# Fc receptor-like A (Fcrla) in Mus musculus

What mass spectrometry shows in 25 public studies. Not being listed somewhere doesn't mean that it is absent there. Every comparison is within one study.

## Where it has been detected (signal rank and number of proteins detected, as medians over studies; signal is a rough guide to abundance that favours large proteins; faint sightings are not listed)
• bone marrow pro/pre-B cells [rank 540 of 4200 (1 study)]
• spleen B cells [rank 680 of 5900 (2 studies, 500 to 860)]
• marginal zone B cells [rank 1200 of 4900 (1 study)]
• splenic marginal zone B cells [rank 1200 of 4900 (1 study)]
• B cells [rank 1500 of 6000 (3 studies, 710 to 1700)]
• activated B cells [rank 1800 of 7800 (2 studies, 1400 to 2200)]
• MutuDC cells [rank 1900 of 6400 (1 study)]
• spleen [rank 2100 of 6800 (10 studies, middle half 1500 to 2600)]
• forearm bone [rank 2700 of 6400 (1 study)]
• calvaria [rank 2400 of 4600 (1 study)]
• femur [rank 2900 of 6200 (1 study)]
• pelvis [rank 2900 of 6100 (1 study)]
• peritoneal exudate cells [rank 2600 of 4700 (1 study)]
• CD4+ T cells [rank 3400 of 7200 (2 studies, 3200 to 3600)]
• lineage-negative bone marrow cells [rank 2700 of 4000 (1 study)]
• splenic red pulp macrophages [rank 3800 of 6400 (1 study)]

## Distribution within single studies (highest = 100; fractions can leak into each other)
• spleen 100, lung 8

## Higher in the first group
• rapamycin vs no rapamycin, both with anti-IgM + anti-CD40 + IL-4 — primary B cells from mouse lymph nodes, activated in culture — 1.5× (n=3)
• 4 weeks vs 1 week of age — spleen of C57BL/6J mice — 3.7× (n=10)

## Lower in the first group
• LPS + IL-4 stimulation vs naive — primary B cells from mouse lymph nodes, activated in culture — 7.4× (n=3)
• activated vs naive — primary B cells from mouse lymph nodes — 4.8× (n=3)
• LPS and IL-4 (24 h) vs naive — CD19+ B cells sorted from lymph nodes of adult C57BL/6 mice — 3.7× (n=3)
• TLR9 ligand added vs none, in wild-type B cells stimulated with anti-IgM and anti-CD40 — splenic CD23+ B cells from mice, purified and stimulated in vitro — 1.8× (n=4)
• TLR9 ligand added vs none, in Rock1 knockout B cells stimulated with anti-IgM and anti-CD40 — splenic CD23+ B cells from mice, purified and stimulated in vitro — 1.7× (n=4)
• anti-CD40 (40 h) vs naive — B cells purified from lymph nodes of adult C57BL/6 mice — 1.8× (n=3)
• anti-CD40 + IL-4 (40 h) vs naive — B cells purified from lymph nodes of adult C57BL/6 mice — 9.5× (n=3)
• anti-IgM (40 h) vs naive — B cells purified from lymph nodes of adult C57BL/6 mice — 2.2× (n=3)
• anti-IgM + anti-CD40 (40 h) vs naive — B cells purified from lymph nodes of adult C57BL/6 mice — 4.7× (n=3); this study has 2 more such comparisons
• methyl beta-cyclodextrin (24 h) vs vehicle — membrane fraction of bone marrow cells from INR leukemic mice cultured ex vivo — 2.2× (n=3)
• CpG vs mock — MutuDC dendritic cell line from mouse — 2× (n=3)

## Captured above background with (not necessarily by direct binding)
• biotin added vs no biotin, after yeast cell uptake — streptavidin pull-downs from mouse MuTuDC dendritic cells expressing TurboID-IRAP — 22× (n=4)

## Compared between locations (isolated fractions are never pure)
• thymus vs spleen — Mus musculus — quantified only in spleen (n=3)